# RPG1 (Eukaryotic translation initiation factor 3 subunit A), Saccharomyces cerevisiae

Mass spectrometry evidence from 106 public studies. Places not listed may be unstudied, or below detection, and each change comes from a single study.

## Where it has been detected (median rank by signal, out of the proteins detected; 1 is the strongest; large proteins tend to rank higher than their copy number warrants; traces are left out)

* cultured cells | rank 260 of 2900 (89 studies, middle half 170 to 390)
* meiotic cells | rank 330 of 2600 (1 study)
* colonies | rank 440 of 2500 (1 study)

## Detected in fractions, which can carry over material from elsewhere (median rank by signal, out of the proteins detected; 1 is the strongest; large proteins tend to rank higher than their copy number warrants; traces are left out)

* cultured cells, crude membranes | rank 23 of 3500 (1 study)
* cultured cells, carbonate-washed membranes | rank 80 of 2900 (1 study)
* cultured cells, ribosomes | rank 71 of 1900 (1 study)
* cultured cells, ER membranes, Elo3 immunoisolation | rank 77 of 2100 (1 study)
* cultured cells, chromatin | rank 120 of 4300 (2 studies, 86 to 160)
* cultured cells, ER membranes, Rtn1 immunoisolation | rank 94 of 2300 (1 study)
* cultured cells, insoluble fraction | rank 120 of 3000 (2 studies, 110 to 130)
* cultured cells, polysome fraction F2 (disomes) | rank 99 of 920 (1 study)
* cultured cells, 78,000 g pellet | rank 180 of 2800 (1 study)
* cultured cells, polysome fraction F3 | rank 100 of 840 (1 study)
* cultured cells, polysome fraction F4 | rank 100 of 810 (1 study)
* cultured cells, heavy polysome fraction F5 | rank 110 of 680 (1 study)
* cultured cells, monosome fraction F1 | rank 140 of 1000 (1 study)
* cultured cells, soluble fraction | rank 290 of 2700 (3 studies, 200 to 420)
* cultured cells, 24,000 g pellet | rank 330 of 3400 (1 study)
* cultured cells, size-exclusion fraction 6 (high molecular weight) | rank 140 of 580 (1 study)
* cultured cells, cytosol | rank 310 of 2600 (1 study)
* cultured cells, size-exclusion fraction 5 (high molecular weight) | rank 160 of 610 (1 study)
* cultured cells, nucleus | rank 420 of 3400 (2 studies, 290 to 540)
* cultured cells, 12,000 g pellet | rank 520 of 3600 (1 study)
* cultured cells, 1,000 g pellet | rank 550 of 3900 (1 study)
* cultured cells, 3,000 g pellet | rank 700 of 3900 (1 study)
* cultured cells, 6,000 g pellet | rank 790 of 4000 (1 study)
* cultured cells, vacuoles | rank 590 of 2100 (1 study)
* cultured cells, mitochondria | rank 840 of 3500 (2 studies, 570 to 1100)

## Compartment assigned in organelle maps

* cytosol | yeast cells

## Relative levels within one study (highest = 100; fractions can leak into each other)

* fractions of cultured cells: 30 kDa filter retentate 100, 100 kDa filter retentate 53, 50 kDa filter retentate 48
* fractions of cultured cells: 78,000 g pellet 100, cytosol 53, 24,000 g pellet 41, 1,000 g pellet 30, down to 6,000 g pellet 19

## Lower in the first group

* tunicamycin (4 h) vs untreated — wild-type Saccharomyces cerevisiae cells grown in SCD medium — 1.5x (n=4)
* 2 ug/ml tunicamycin (3 h) vs untreated — whole-cell homogenate of Saccharomyces cerevisiae (strain SSY122) cells grown in SCD medium — 1.6x (n=3)

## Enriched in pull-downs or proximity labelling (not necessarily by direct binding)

* Dhh1-TAP pull-down vs total extract — TAP-tag purifications from Saccharomyces cerevisiae cells vs total protein extract of Saccharomyces cerevisiae cells — 2.9x (n=3)
* Taf2-Flag pull-down vs untagged strain — anti-FLAG pull-downs from Saccharomyces cerevisiae cells — 2.6x (n=3)
* wild-type uS5-FTP pull-down vs FTP alone — FTP affinity purifications from Saccharomyces cerevisiae cells — quantified only in uS5 wild type (n=4)
* GFP-Atg11 pull-down vs GFP alone — anti-GFP pull-downs from phosphate-starved Saccharomyces cerevisiae cells — 14x (n=4)
* V5-Pdr3 pull-down vs untagged control, both under import stress — anti-V5 pull-downs of V5-Pdr3 from W303 yeast cells vs anti-V5 pull-downs from W303 yeast cells (no V5 tag control) — 2.5x (n=2)

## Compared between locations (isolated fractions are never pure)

* pellet vs supernatant fraction, unstressed — high-speed sedimentation fractions of cross-linked lysate of Saccharomyces cerevisiae cells expressing Myc-tagged Tpk3 — 2.8x lower (n=3)
* Elo3-isolated ER membranes vs whole cell lysate — Saccharomyces cerevisiae cells expressing Elo3 bait grown in SCD complete medium — 1.5x higher (n=3)

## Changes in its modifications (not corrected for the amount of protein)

* S220 phosphorylation (P38249): 8 days of starvation vs exponential growth, both untreated — Saccharomyces cerevisiae cells grown in SD medium — quantified only in day 8 untreated (n=3)
* S504 phosphorylation (P38249): rapamycin for 1 h vs untreated, in npr1 deletion cells — Saccharomyces cerevisiae cells grown in synthetic dextrose complete medium — 1.7x higher (n=3)
* S504 phosphorylation (P38249): nitrogen starvation vs exponential growth, wild type — Saccharomyces cerevisiae wild-type cells grown in synthetic dextrose complete medium — 1.7x higher (n=6)
* S598 phosphorylation (P38249): nocodazole mitotic arrest (90 min) vs early S-phase (30 min) after release from G1 — W303 Saccharomyces cerevisiae cells synchronized in G1 with alpha factor and released — 2.6x lower (n=3)
* S691 phosphorylation (P38249): 8 days of starvation vs exponential growth, both untreated — Saccharomyces cerevisiae cells grown in SD medium — quantified only in day 8 untreated (n=3)
* S691 phosphorylation (P38249): starvation vs exponential growth — Saccharomyces cerevisiae BY4741 cells — 78x higher (n=2)
* S868 phosphorylation (P38249): nitrogen starvation vs exponential growth, wild type — Saccharomyces cerevisiae wild-type cells grown in synthetic dextrose complete medium — 1.6x higher (n=6)
* S872 phosphorylation (P38249): nitrogen starvation vs exponential growth, wild type — Saccharomyces cerevisiae wild-type cells grown in synthetic dextrose complete medium — 2.2x higher (n=6)
* S893 phosphorylation (P38249): nocodazole mitotic arrest (90 min) vs early S-phase (30 min) after release from G1 — W303 Saccharomyces cerevisiae cells synchronized in G1 with alpha factor and released — 1.3x higher (n=3)
* S893 phosphorylation (P38249): starvation vs exponential growth — Saccharomyces cerevisiae BY4741 cells — quantified only in Exponential (n=2)
* S925 phosphorylation (P38249): nitrogen starvation vs exponential growth, wild type — Saccharomyces cerevisiae wild-type cells grown in synthetic dextrose complete medium — 1.8x lower (n=6)
* S925 phosphorylation (P38249): starvation vs exponential growth — Saccharomyces cerevisiae BY4741 cells — 2.7x higher (n=2)
* S926 phosphorylation (P38249): rim15 deletion vs wild type, both treated with rapamycin for 1 h — Saccharomyces cerevisiae cells grown in synthetic dextrose complete medium — 2.4x lower (n=3)
* S926 phosphorylation (P38249): starvation vs exponential growth — Saccharomyces cerevisiae BY4741 cells — 2.8x higher (n=2)
* T869 phosphorylation (P38249): nitrogen starvation vs exponential growth, wild type — Saccharomyces cerevisiae wild-type cells grown in synthetic dextrose complete medium — 2.2x lower (n=6)
* T883 phosphorylation (P38249): nitrogen starvation vs exponential growth, wild type — Saccharomyces cerevisiae wild-type cells grown in synthetic dextrose complete medium — 2.2x lower (n=6)
* T929 phosphorylation (P38249): nitrogen starvation vs exponential growth, wild type — Saccharomyces cerevisiae wild-type cells grown in synthetic dextrose complete medium — 2.8x lower (n=6)
* T932 phosphorylation (P38249): nitrogen starvation vs exponential growth, wild type — Saccharomyces cerevisiae wild-type cells grown in synthetic dextrose complete medium — 3.3x lower (n=6)
* T935 phosphorylation (P38249): nitrogen starvation vs exponential growth, wild type — Saccharomyces cerevisiae wild-type cells grown in synthetic dextrose complete medium — 3.6x lower (n=6)
* T938 phosphorylation (P38249): nitrogen starvation vs exponential growth, wild type — Saccharomyces cerevisiae wild-type cells grown in synthetic dextrose complete medium — 2.8x lower (n=6)